## Chlorocebus sabaeus PI4K2A (Phosphatidylinositol 4-kinase type 2 alpha)

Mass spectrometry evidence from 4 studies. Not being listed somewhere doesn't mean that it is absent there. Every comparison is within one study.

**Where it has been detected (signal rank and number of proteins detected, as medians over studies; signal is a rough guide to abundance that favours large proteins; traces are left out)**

  Vero E6 cells (Chlorocebus sabaeus with Severe acute respiratory syndrome coronavirus 2): #1500 of 4400 (3 studies, 860 to 3100)
  COS-7 cells: #2100 of 7900 (1 study)
  Vero E6 cells: #2200 of 5100 (2 studies, 1100 to 3300)